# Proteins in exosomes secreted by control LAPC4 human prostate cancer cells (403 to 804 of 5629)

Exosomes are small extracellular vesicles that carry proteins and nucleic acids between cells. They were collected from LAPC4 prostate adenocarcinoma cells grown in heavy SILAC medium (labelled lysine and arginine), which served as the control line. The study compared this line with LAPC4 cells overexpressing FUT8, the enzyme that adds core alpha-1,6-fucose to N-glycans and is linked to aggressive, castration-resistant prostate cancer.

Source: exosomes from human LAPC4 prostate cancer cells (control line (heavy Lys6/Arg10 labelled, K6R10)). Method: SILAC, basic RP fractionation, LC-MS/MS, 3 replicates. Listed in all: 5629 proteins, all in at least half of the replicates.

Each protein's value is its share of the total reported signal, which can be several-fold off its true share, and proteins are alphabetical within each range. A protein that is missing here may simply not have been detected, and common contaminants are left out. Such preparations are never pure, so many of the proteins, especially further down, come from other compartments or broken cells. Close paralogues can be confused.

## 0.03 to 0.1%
AARS1 [P49588]: usual location: cytoplasm and nucleus; ABCC1 [P33527]: usual location: cell membrane and basolateral cell membrane; ACOT7 [O00154]: usual location: cytoplasm and cytosol; ACSL4 [O60488]: usual location: mitochondrion and peroxisome; ACTC1/ACTA1 [P68032]: usual location: cytoplasm and cytoskeleton; AFDN [P55196]: usual location: cell junction and adherens junction; AIFM1 [O95831]: usual location: mitochondrion and cytoplasm; ANXA4 [P09525]: usual location: zymogen granule membrane; AP2A1 [O95782]: usual location: cell membrane and membrane; ATP2B1 [P20020]: usual location: cell membrane and basolateral cell membrane.
ATP5PB [P24539]: usual location: mitochondrion; CACNA2D1 [P54289]: usual location: membrane and cell membrane; CAPZA2 [P47755]; CD109 [Q6YHK3]: usual location: cell membrane; CD47 [Q08722]: usual location: cell membrane; CLIC4 [Q9Y696]: usual location: cytoplasm and cytoskeleton; COPA [P53621]: usual location: cytoplasm and Golgi; CPD [O75976]: usual location: cell membrane; CTTN [Q14247]: usual location: cytoplasm and cytoskeleton; DARS1 [P14868]: usual location: cytoplasm and cytosol.
EHD4 [Q9H223]: usual location: early endosome membrane and recycling endosome membrane; EIF3A [Q14152]: usual location: cytoplasm; EPHX1 [P07099]: usual location: microsome membrane and endoplasmic reticulum; GARS1 [P41250]: usual location: cytoplasm and cell projection; GNAI1 [P63096]: usual location: nucleus and cytoplasm; GNAI3 [P08754]: usual location: cytoplasm and cell membrane; GSPT1 [P15170]; GSTO1 [P78417]: usual location: cytoplasm and cytosol; H2AZ2/H2AZ1 [Q71UI9]: usual location: nucleus and chromosome; HLA-B [P01889]: usual location: cell membrane and endoplasmic reticulum.
HNRNPR [O43390]: usual location: nucleus and microsome; HSD17B12 [Q53GQ0]: usual location: endoplasmic reticulum; HSPA4L [O95757]: usual location: cytoplasm and nucleus; HYOU1 [Q9Y4L1]: usual location: endoplasmic reticulum; IGF2BP3 [O00425]: usual location: nucleus and cytoplasm; ITGB5 [P18084]: usual location: cell membrane; ITSN1 [Q15811]: usual location: endomembrane system and synapse; KIF23 [Q02241]: usual location: nucleus and cytoplasm; KRT18 [P05783]: usual location: nucleus and cytoplasm; LSR [Q86X29]: usual location: cell membrane and cell junction.
LYN [P07948]: usual location: cell membrane and nucleus; M6PR [P20645]: usual location: lysosome; MDH1 [P40925]: usual location: cytoplasm and cytosol; MELTF [P08582]: usual location: cell membrane; MTCH2 [Q9Y6C9]: usual location: mitochondrion; NAA15 [Q9BXJ9]: usual location: cytoplasm and nucleus; NSUN2 [Q08J23]: usual location: nucleus and nucleolus; NUP210 [Q8TEM1]: usual location: nucleus and nuclear pore complex; OXCT1 [P55809]: usual location: mitochondrion; PA2G4 [Q9UQ80]: usual location: cytoplasm and nucleus.
PCYOX1 [Q9UHG3]: usual location: lysosome; PEBP1 [P30086]: usual location: cytoplasm; PGD [P52209]: usual location: cytoplasm; PGRMC1 [O00264]: usual location: microsome membrane and smooth endoplasmic reticulum membrane; PITRM1 [Q5JRX3]: usual location: mitochondrion; PKP2 [Q99959]: usual location: nucleus and cell junction; PMPCA [Q10713]: usual location: mitochondrion; PMPCB [O75439]: usual location: mitochondrion; PPIB [P23284]: usual location: virion and endoplasmic reticulum; PRPF19 [Q9UMS4]: usual location: nucleus and nucleoplasm.
PRPS1 [P60891]; PSMC2 [P35998]: usual location: cytoplasm; PSMD12 [O00232]; RAB35 [Q15286]: usual location: cell membrane and membrane; RAB8A [P61006]: usual location: cell membrane and Golgi; RARS1 [P54136]: usual location: cytoplasm and cytosol; RFTN1 [Q14699]: usual location: cell membrane and cytoplasm; RNH1 [P13489]: usual location: cytoplasm and nucleus; RPL13A [P40429]: usual location: cytoplasm; RPL27 [P61353]: usual location: cytoplasm and cytosol.
RPL30 [P62888]: usual location: cytoplasm; RPL35A [P18077]: usual location: cytoplasm; RPL8 [P62917]: usual location: cytoplasm; RPS15A [P62244]: usual location: cytoplasm and nucleus; RPSA [P08865]: usual location: cell membrane and cytoplasm; S100A11 [P31949]: usual location: cytoplasm and nucleus; SLC12A2 [P55011]: usual location: basolateral cell membrane; SLC25A13 [Q9UJS0]: usual location: mitochondrion; SLK [Q9H2G2]: usual location: cytoplasm; SMC4 [Q9NTJ3]: usual location: nucleus and cytoplasm.
SPON1 [Q9HCB6]: usual location: secreted and extracellular space; SRSF7 [Q16629]: usual location: nucleus and cytoplasm; ST13/ST13P5/ST13P4 [P50502]: usual location: cytoplasm; TBL2 [Q9Y4P3]; TFAM [Q00059]: usual location: mitochondrion; TFRC [P02786]: usual location: cell membrane and melanosome; TRIP13 [Q15645]; TSPAN6 [O43657]: usual location: membrane; UBR4 [Q5T4S7]: usual location: cytoplasm and cytoskeleton; UCK2 [Q9BZX2].
UQCRC2 [P22695]: usual location: mitochondrion; VCAN [P13611]: usual location: secreted and extracellular space; VPS37C [A5D8V6]: usual location: late endosome membrane; VPS4B [O75351]: usual location: late endosome membrane; YWHAH [Q04917]; ZC3HAV1 [Q7Z2W4]: usual location: cytoplasm and nucleus.

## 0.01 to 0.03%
ABCE1 [P61221]: usual location: cytoplasm and mitochondrion; ACAD9 [Q9H845]: usual location: mitochondrion; ACTN1 [P12814]: usual location: cytoplasm and cytoskeleton; ACTR3 [P61158]: usual location: cytoplasm and cytoskeleton; AFG3L2 [Q9Y4W6]: usual location: mitochondrion; AGK [Q53H12]: usual location: mitochondrion; AK2 [P54819]: usual location: mitochondrion; ALCAM [Q13740]: usual location: cell membrane and cell projection; ALDH1B1 [P30837]: usual location: mitochondrion; ALDH5A1 [P51649]: usual location: mitochondrion; ALDH9A1 [P49189]: usual location: cytoplasm and cytosol; ALDOC [P09972]; ANKRD40 [Q6AI12]; ANO6 [Q4KMQ2]: usual location: cell membrane; AP2B1 [P63010]: usual location: cell membrane and membrane; AP2M1 [Q96CW1]: usual location: cell membrane and membrane; AP3B1 [O00203]: usual location: cytoplasmic vesicle and clathrin-coated vesicle membrane; APMAP [Q9HDC9]: usual location: membrane; ARL3 [P36405]: usual location: Golgi and cytoplasm; ATP5F1C [P36542]: usual location: mitochondrion; ATP5PD [O75947]: usual location: mitochondrion; ATP5PO [P48047]: usual location: mitochondrion; ATP6V0A1 [Q93050]: usual location: cytoplasmic vesicle and clathrin-coated vesicle membrane; ATP6V1A [P38606]: usual location: cytoplasm and cytosol; ATP8A1 [Q9Y2Q0]: usual location: cytoplasmic vesicle and secretory vesicle; BAIAP2 [Q9UQB8]: usual location: cytoplasm and membrane; BRK1 [Q8WUW1]: usual location: cytoplasm and cytoskeleton.
BROX [Q5VW32]: usual location: nucleus; BUB3 [O43684]: usual location: nucleus and chromosome; CAB39 [Q9Y376]: usual location: cytoplasm; CALU [O43852]: usual location: endoplasmic reticulum and Golgi; CAP1 [Q01518]: usual location: cell membrane; CAPZA1 [P52907]: usual location: cytoplasm and cytoskeleton; CAPZB [P47756]: usual location: cytoplasm and cytoskeleton; CAT [P04040]: usual location: peroxisome; CBR1 [P16152]: usual location: cytoplasm; CD44 [P16070]: usual location: cell membrane and cell projection; CDK1 [P06493]: usual location: nucleus and cytoplasm; CDK16 [Q00536]: usual location: cytoplasm and cytoplasmic vesicle; CHCHD3 [Q9NX63]: usual location: mitochondrion and cytoplasm; CHMP2A [O43633]: usual location: late endosome membrane and nucleus; CHMP6 [Q96FZ7]: usual location: endomembrane system and endosome membrane; CKAP5 [Q14008]: usual location: cytoplasm and cytoskeleton; CLTB [P09497]: usual location: cytoplasmic vesicle membrane and membrane; CMBL [Q96DG6]: usual location: cytoplasm and cytosol; COLGALT1 [Q8NBJ5]: usual location: endoplasmic reticulum; COMT [P21964]: usual location: cytoplasm and cell membrane; COPB1 [P53618]: usual location: cytoplasm and Golgi; COX4I1 [P13073]: usual location: mitochondrion; COX6C [P09669]: usual location: mitochondrion; CPNE8 [Q86YQ8]; CPT2 [P23786]: usual location: mitochondrion; CSNK2A1/CSNK2A3 [P68400]: usual location: nucleus; CXADR [P78310]: usual location: cell membrane and basolateral cell membrane.
CYC1 [P08574]: usual location: mitochondrion; DARS2 [Q6PI48]: usual location: mitochondrion; DDAH2 [O95865]: usual location: cytoplasm and mitochondrion; DDB1 [Q16531]: usual location: cytoplasm and nucleus; DDX21 [Q9NR30]: usual location: nucleus and nucleolus; DDX5 [P17844]: usual location: nucleus and nucleolus; DECR1 [Q16698]: usual location: mitochondrion; DHX30 [Q7L2E3]: usual location: cytoplasm and mitochondrion; DIAPH1 [O60610]: usual location: cell membrane and cell projection; DLAT [P10515]: usual location: mitochondrion; DLD [P09622]: usual location: mitochondrion and nucleus; DLST [P36957]: usual location: mitochondrion and nucleus; DNAJC5 [Q9H3Z4]: usual location: cytoplasm and cytosol; DNAJC7 [Q99615]: usual location: cytoplasm and nucleus; DSP [P15924]: usual location: cell junction and desmosome; DSTN [P60981]; ECI1 [P42126]: usual location: mitochondrion; ECPAS [Q5VYK3]: usual location: endoplasmic reticulum and endosome; EEF1B2 [P24534]; EEF1D [P29692]: usual location: nucleus; EFTUD2 [Q15029]: usual location: nucleus; EIF2S3/EIF2S3B [P41091]: usual location: cytoplasm and cytosol; EIF3C/EIF3CL [Q99613]: usual location: cytoplasm; EIF3F [O00303]: usual location: cytoplasm; EIF5A/EIF5AL1 [P63241]: usual location: cytoplasm and nucleus; EIF5B [O60841]: usual location: cytoplasm; ELP1 [O95163]: usual location: cytoplasm and nucleus.
ENPEP [Q07075]: usual location: cell membrane; EPB41 [P11171]: usual location: cytoplasm and cytoskeleton; EPN1 [Q9Y6I3]: usual location: cytoplasm and cell membrane; ERLIN1 [O75477]: usual location: endoplasmic reticulum; ERLIN2 [O94905]: usual location: endoplasmic reticulum; ERP44 [Q9BS26]: usual location: endoplasmic reticulum; ESD [P10768]: usual location: cytoplasm and cytoplasmic vesicle; ESYT1 [Q9BSJ8]: usual location: endoplasmic reticulum and cell membrane; FARP1 [Q9Y4F1]: usual location: cell membrane and synapse; FAT1 [Q14517]: usual location: cell membrane and nucleus; FDXR [P22570]: usual location: mitochondrion; FERMT2 [Q96AC1]: usual location: cytoplasm and cell cortex; FLNB [O75369]: usual location: cytoplasm and cell cortex; FLOT1 [O75955]: usual location: cell membrane and endosome; FMNL2 [Q96PY5]: usual location: cytoplasm; FUT8 [Q9BYC5]: usual location: Golgi; GALK1 [P51570]; GFPT1 [Q06210]; GLIPR2 [Q9H4G4]: usual location: Golgi; GNAQ [P50148]: usual location: cell membrane and Golgi; GOLGA7 [Q7Z5G4]: usual location: Golgi; GOT2 [P00505]: usual location: mitochondrion and cell membrane; GPD2 [P43304]: usual location: mitochondrion; GRB2 [P62993]: usual location: nucleus and cytoplasm; GRK6 [P43250]: usual location: membrane; GTF3C1 [Q12789]: usual location: nucleus; H1-0 [P07305]: usual location: nucleus and chromosome.
H1-4 [P10412]: usual location: nucleus and chromosome; H2AC21 [Q8IUE6]: usual location: nucleus and chromosome; H2BC26 [Q8N257]: usual location: nucleus and chromosome; HADH [Q16836]: usual location: mitochondrion; HINT1 [P49773]: usual location: cytoplasm and nucleus; HK1 [P19367]: usual location: mitochondrion and cytoplasm; HNRNPA3 [P51991]: usual location: nucleus; HNRNPD [Q14103]: usual location: nucleus and cytoplasm; HPRT1 [P00492]: usual location: cytoplasm; HSDL2 [Q6YN16]: usual location: peroxisome and mitochondrion; HSPH1 [Q92598]: usual location: cytoplasm; HTRA1 [Q92743]: usual location: cell membrane and secreted; HUWE1 [Q7Z6Z7]: usual location: cytoplasm and nucleus; IDH3A [P50213]: usual location: mitochondrion; IDH3B [O43837]: usual location: mitochondrion; IGF1R [P08069]: usual location: cell membrane; IGF2BP2 [Q9Y6M1]: usual location: nucleus and cytoplasm; IMPDH2 [P12268]: usual location: cytoplasm and nucleus; INSR [P06213]: usual location: cell membrane and late endosome; IPO5 [O00410]: usual location: cytoplasm and nucleus; IPO7 [O95373]: usual location: cytoplasm and nucleus; ITCH [Q96J02]: usual location: cell membrane and cytoplasm; ITGA2 [P17301]: usual location: membrane; ITGA6 [P23229]: usual location: cell membrane; JUP [P14923]: usual location: cell junction and adherens junction; KIRREL1 [Q96J84]: usual location: cell membrane; KPNA2 [P52292]: usual location: cytoplasm and nucleus.
LAMB1 [P07942]: usual location: secreted and extracellular space; LAMB2 [P55268]: usual location: secreted and extracellular space; LAP3 [P28838]: usual location: cytoplasm; LARS1 [Q9P2J5]: usual location: cytoplasm; LMAN2 [Q12907]: usual location: endoplasmic reticulum and Golgi; LMNB1 [P20700]: usual location: nucleus; LONP1 [P36776]: usual location: mitochondrion; LPL [P06858]: usual location: cell membrane and secreted; LRRC1 [Q9BTT6]: usual location: cytoplasm and membrane; LUC7L2 [Q9Y383]: usual location: nucleus and nucleoplasm; MAPK1 [P28482]: usual location: cytoplasm and cytoskeleton; MAPRE1 [Q15691]: usual location: cytoplasm and cytoskeleton; MARS1 [P56192]: usual location: cytoplasm and cytosol; MATR3 [P43243]: usual location: nucleus; MCM2 [P49736]: usual location: nucleus and chromosome; MCM4 [P33991]: usual location: nucleus and chromosome; MCM5 [P33992]: usual location: nucleus and chromosome; MCM6 [Q14566]: usual location: nucleus and chromosome; MCM7 [P33993]: usual location: nucleus and chromosome; ME2 [P23368]: usual location: mitochondrion; MOXD1 [Q6UVY6]: usual location: endoplasmic reticulum; MRPL12 [P52815]: usual location: mitochondrion; MSH6 [P52701]: usual location: nucleus and chromosome; MT-CO2 [P00403]: usual location: mitochondrion; MTPAP [Q9NVV4]: usual location: cytoplasm and mitochondrion; MVB12A [Q96EY5]: usual location: cytoplasm and nucleus; MYO6 [Q9UM54]: usual location: Golgi and nucleus.
NAP1L1 [P55209]: usual location: nucleus and melanosome; NAP1L4 [Q99733]: usual location: nucleus and cytoplasm; NARS1 [O43776]: usual location: cytoplasm; NCLN [Q969V3]: usual location: endoplasmic reticulum; NDUFA10 [O95299]: usual location: mitochondrion; NDUFS1 [P28331]: usual location: mitochondrion; NIBAN1 [Q9BZQ8]: usual location: cytoplasm and membrane; NIPSNAP1 [Q9BPW8]: usual location: mitochondrion; NME2/NME2P1 [P22392]: usual location: cytoplasm and cell projection; NOMO2/NOMO3 [Q5JPE7]: usual location: endoplasmic reticulum; NOP56 [O00567]: usual location: nucleus and nucleolus; NRAS [P01111]: usual location: cell membrane and Golgi; NRP1 [O14786]: usual location: secreted and mitochondrion; NSF [P46459]: usual location: cytoplasm; NUDC [Q9Y266]: usual location: cytoplasm and cytoskeleton; NUP155 [O75694]: usual location: nucleus and nuclear pore complex; OAT [P04181]: usual location: mitochondrion; OGDH [Q02218]: usual location: mitochondrion and nucleus; OTUB1 [Q96FW1]: usual location: cytoplasm; PAIP1 [Q9H074]: usual location: cytoplasm; PCMT1 [P22061]: usual location: cytoplasm and cytosol; PCNA [P12004]: usual location: nucleus; PDCD5 [O14737]; PDHB [P11177]: usual location: mitochondrion; PDS5A [Q29RF7]: usual location: nucleus; PFKL [P17858]: usual location: cytoplasm; PGAM5 [Q96HS1]: usual location: mitochondrion.
PITPNB [P48739]: usual location: Golgi and endoplasmic reticulum; PLCB3 [Q01970]: usual location: cytoplasm and membrane; PLOD1 [Q02809]: usual location: rough endoplasmic reticulum membrane; PLXNA1 [Q9UIW2]: usual location: cell membrane; PNP [P00491]: usual location: cytoplasm; PPA1 [Q15181]: usual location: cytoplasm; PPFIA1 [Q13136]: usual location: cytoplasm and cell cortex; PPP2CA [P67775]: usual location: cytoplasm and nucleus; PRDX5 [P30044]: usual location: mitochondrion and cytoplasm; PRKAA1 [Q13131]: usual location: cytoplasm and nucleus; PRKCA [P17252]: usual location: cytoplasm and cell membrane; PRKCSH [P14314]: usual location: endoplasmic reticulum; PRMT5 [O14744]: usual location: cytoplasm and nucleus; PSMA1 [P25786]: usual location: cytoplasm and nucleus; PSMC4 [P43686]: usual location: cytoplasm and nucleus; PSMC5 [P62195]: usual location: cytoplasm and nucleus; PSMC6 [P62333]: usual location: cytoplasm and nucleus; PSMD1 [Q99460]; PSMD13 [Q9UNM6]; PSMD2 [Q13200]; PTPRA [P18433]: usual location: cell membrane and cell junction; PYCR1 [P32322]: usual location: mitochondrion; PYGL [P06737]: usual location: cytoplasm and cytosol; RAB13 [P51153]: usual location: cell membrane and cytoplasmic vesicle membrane; RAB23 [Q9ULC3]: usual location: cell membrane and cytoplasm; RACGAP1 [Q9H0H5]: usual location: nucleus and cytoplasm; RALB [P11234]: usual location: cell membrane and midbody.
RANBP1 [P43487]; RAP2B [P61225]: usual location: recycling endosome membrane; RAP2C [Q9Y3L5]: usual location: cytoplasm and recycling endosome membrane; RBM14 [Q96PK6]: usual location: nucleus and nucleolus; RCC2 [Q9P258]: usual location: nucleus and nucleolus; RECQL [P46063]: usual location: nucleus; RHEB [Q15382]: usual location: endomembrane system and lysosome; RHOB [P62745]: usual location: late endosome membrane and cell membrane; RHOC [P08134]: usual location: cell membrane and cleavage furrow; RP2 [O75695]: usual location: cell membrane and cell projection; RPL10A [P62906]: usual location: cytoplasm; RPL11 [P62913]: usual location: nucleus and nucleolus; RPL17 [P18621]: usual location: cytoplasm; RPL27A [P46776]: usual location: cytoplasm; RPL28 [P46779]: usual location: cytoplasm; RPL32 [P62910]: usual location: cytoplasm; RPL35 [P42766]: usual location: cytoplasm; RPL9 [P32969]: usual location: cytoplasm; RPLP2 [P05387]; RPS13 [P62277]: usual location: cytoplasm and nucleus; RPS18 [P62269]: usual location: cytoplasm; RPS23 [P62266]: usual location: cytoplasm and cytosol; RPS25 [P62851]: usual location: cytoplasm; RPS26/RPS26P11 [P62854]: usual location: cytoplasm and cytosol; RPS5 [P46782]: usual location: cytoplasm and nucleus; RPS7 [P62081]: usual location: cytoplasm and cytoskeleton; RRM1 [P23921]: usual location: cytoplasm.
RSU1 [Q15404]; RTN3 [O95197]: usual location: endoplasmic reticulum and Golgi; SAMM50 [Q9Y512]: usual location: mitochondrion and cytoplasm; SCAMP3 [O14828]: usual location: membrane; SDHB [P21912]: usual location: mitochondrion; SF3B3 [Q15393]: usual location: nucleus; SFPQ [P23246]: usual location: nucleus and cytoplasm; SLC2A3 [P11169]: usual location: cell membrane and perikaryon; SLC38A1 [Q9H2H9]: usual location: cell membrane; SLC6A8 [P48029]: usual location: cell membrane and apical cell membrane; SLC7A1 [P30825]: usual location: cell membrane; SLC7A5 [Q01650]: usual location: apical cell membrane and cell membrane; SMARCA5 [O60264]: usual location: nucleus and chromosome; SMC2 [O95347]: usual location: nucleus and cytoplasm; SMS [P52788]; SNAP23 [O00161]: usual location: cell membrane and synapse; SND1 [Q7KZF4]: usual location: cytoplasm and nucleus; SNX9 [Q9Y5X1]: usual location: cytoplasmic vesicle membrane and cell membrane; SRC [P12931]: usual location: cell membrane and mitochondrion; SRSF3 [P84103]: usual location: nucleus and cytoplasm; SRSF6 [Q13247]: usual location: nucleus; SSBP1 [Q04837]: usual location: mitochondrion; SSR4 [P51571]: usual location: endoplasmic reticulum; SSRP1 [Q08945]: usual location: nucleus and nucleolus; STK24 [Q9Y6E0]: usual location: cytoplasm and nucleus; STK26 [Q9P289]: usual location: cytoplasm and Golgi; STMN1 [P16949]: usual location: cytoplasm and cytoskeleton.
STRAP [Q9Y3F4]: usual location: cytoplasm and nucleus; STT3A [P46977]: usual location: endoplasmic reticulum; STUB1 [Q9UNE7]: usual location: cytoplasm and nucleus; STX4 [Q12846]: usual location: cell membrane and cell projection; STXBP1 [P61764]: usual location: cytoplasm and cytosol; STXBP3 [O00186]: usual location: cytoplasm and cytosol; SUCLA2 [Q9P2R7]: usual location: mitochondrion; SUCLG2 [Q96I99]: usual location: mitochondrion; SUPT16H [Q9Y5B9]: usual location: nucleus and chromosome; SYNCRIP [O60506]: usual location: cytoplasm and microsome; TAOK1 [Q7L7X3]: usual location: cytoplasm; TBCA [O75347]: usual location: cytoplasm and cytoskeleton; TENM3 [Q9P273]: usual location: cell membrane and cell projection; TIMM44 [O43615]: usual location: mitochondrion; TM9SF2 [Q99805]: usual location: endosome membrane and Golgi; TMED9 [Q9BVK6]: usual location: endoplasmic reticulum and Golgi; TNPO1 [Q92973]: usual location: cytoplasm and nucleus; TOMM40 [O96008]: usual location: mitochondrion; TOP2A [P11388]: usual location: cytoplasm and nucleus; TPT1 [P13693]: usual location: cytoplasm; TSFM [P43897]: usual location: mitochondrion; TTC7B [Q86TV6]: usual location: cytoplasm and cytosol; TTLL12 [Q14166]: usual location: cytoplasm and midbody; TXNDC5 [Q8NBS9]: usual location: endoplasmic reticulum; UGGT1 [Q9NYU2]: usual location: endoplasmic reticulum; USP9X [Q93008]: usual location: cytoplasm and cytosol; UTRN [P46939]: usual location: postsynaptic cell membrane and cytoplasm.
VAMP3 [Q15836]: usual location: early endosome membrane and recycling endosome membrane; VAT1 [Q99536]: usual location: cytoplasm and mitochondrion; VIM [P08670]: usual location: cytoplasm and cytoskeleton; VPS35 [Q96QK1]: usual location: cytoplasm and membrane; VPS4A [Q9UN37]: usual location: late endosome membrane and midbody; VTA1 [Q9NP79]: usual location: cytoplasm and endosome membrane; XPO1 [O14980]: usual location: cytoplasm and nucleus; YBX1 [P67809]: usual location: cytoplasm and nucleus; YBX3 [P16989]: usual location: cytoplasm and nucleus.